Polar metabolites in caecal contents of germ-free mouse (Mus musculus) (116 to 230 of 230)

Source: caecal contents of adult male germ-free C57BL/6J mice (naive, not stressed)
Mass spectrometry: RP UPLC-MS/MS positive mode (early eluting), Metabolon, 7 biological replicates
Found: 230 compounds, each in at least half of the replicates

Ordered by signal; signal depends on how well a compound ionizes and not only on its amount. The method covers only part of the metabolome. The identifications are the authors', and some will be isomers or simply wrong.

rank	name	seen in
116	N6-Methyllysine	7/7
117	Glycerophosphoserine (tentative)	7/7
118	Leucylalanine	7/7
119	Stachydrine	7/7
120	1-Methyladenosine	7/7
121	Adenine	7/7
122	Pyroglutamine (tentative)	7/7
123	Pimeloylcarnitine or 3-Methyladipoylcarnitine	7/7
124	N-Acetylglucosamine or N-Acetylgalactosamine	7/7
125	N-Acetylputrescine	7/7
126	Phe-Ala	7/7
127	Guanidoacetic acid	7/7
128	N-Acetylisoputreanine	7/7
129	Nicotinic acid riboside	7/7
130	Pipecolic acid	7/7
131	N-alpha-Acetylornithine	7/7
132	N-Acetyl-1-methylhistidine (tentative)	7/7
133	Thiamine	7/7
134	1-Pyrroline-5-carboxylic acid	7/7
135	3-Methylcytidine	7/7
136	Phe-Gly	7/7
137	Glycerophosphoglycerol	7/7
138	Homocitrulline	7/7
139	Alanylleucine	7/7
140	N1-Acetylspermidine or N8-Acetylspermidine	7/7
141	N-Monomethylarginine	7/7
142	gamma-Glutamylglutamic acid	7/7
143	1-Methyladenine	7/7
144	1-Methyl-4-imidazoleacetic acid	7/7
145	Histidylalanine	7/7
146	Valylleucine	7/7
147	gamma-Glutamyltryptophan	7/7
148	Adenosine	7/7
149	Imidazolelactic acid	7/7
150	CAR 3:0	7/7
151	N-Acetylglutamine	7/7
152	Uracil	7/7
153	CAR 6:0;DC	7/7
154	Valylglycine	6/7
155	N-Methylhydroxyproline (tentative)	7/7
156	o-Tyrosine	7/7
157	Pyridoxamine	7/7
158	Kynurenine	7/7
159	N-Acetylglucosaminylasparagine	7/7
160	1-Ribosylimidazoleacetic acid (tentative)	7/7
161	CAR 6:0	7/7
162	Dimethylglycine	7/7
163	Leucylglutamine (tentative)	7/7
164	5-Methylcytidine	7/7
165	Succinylcarnitine	7/7
166	Spermine	7/7
167	Mevalonolactone	7/7
168	Anthranilic acid	7/7
169	Glycerophosphoinositol (tentative)	7/7
170	3-Amino-2-piperidone	7/7
171	Picolinic acid	7/7
172	N-Acetylasparagine	7/7
173	Thioproline	7/7
174	Xanthurenic acid	7/7
175	5-Hydroxylysine	7/7
176	4-Methyl-5-thiazoleethanol	7/7
177	N-Acetylcitrulline	7/7
178	CAR 4:0	7/7
179	N1,N8-Diacetylspermidine (tentative)	6/7
180	Valylglutamine	7/7
181	Threonylphenylalanine	7/7
182	N-Methylproline	7/7
183	Argininosuccinic acid	7/7
184	N-Carbamoylputrescine	7/7
185	Nicotinamide riboside	7/7
186	2'-Deoxyadenosine	7/7
187	Cystathionine	7/7
188	N-Acetyl-3-methylhistidine (tentative)	7/7
189	Glutaminylleucine	7/7
190	N-Carboxymethylalanine	7/7
191	Dihydrobiopterin	7/7
192	Formiminoglutamic acid	7/7
193	Putrescine	7/7
194	CAR 3:0;DC	7/7
195	Dimethylethanolamine	6/7
196	Glycerol 3-phosphate	7/7
197	Phosphocholine	7/7
198	Cysteinesulfinic acid	7/7
199	N-Acetylglutamic acid	7/7
200	3-Aminoisobutyric acid	7/7
201	Feruloylputrescine	7/7
202	Tryptophylglycine	7/7
203	Trimethylamine N-oxide	7/7
204	Quinolinic acid	7/7
205	N-Acetylcysteine	7/7
206	Dipicolinic acid	7/7
207	Agmatine	7/7
208	Imidazolepropionic acid	7/7
209	Lys-Leu	7/7
210	beta-Guanidinopropionic acid	4/7
211	Phenethylamine	5/7
212	N2-Acetyl-N6-methyllysine	7/7
213	Homostachydrine (tentative)	7/7
214	N-Carbamoylalanine	7/7
215	3-Ureidopropionic acid	7/7
216	Cysteic acid	7/7
217	S-Methylcysteine	7/7
218	Ergothioneine	7/7
219	Methionine sulfone	7/7
220	N-Acetylcadaverine	7/7
221	N1,N10-Dicoumaroylspermidine	5/7
222	Tryptamine	7/7
223	2-Aminoheptanoic acid	7/7
224	CMP	7/7
225	N6-Methyladenosine	6/7
226	Hypotaurine	4/7
227	5-Hydroxyindoleacetic acid	6/7
228	Serotonin	4/7
229	CAR 4:0;OH	4/7
230	AMP	7/7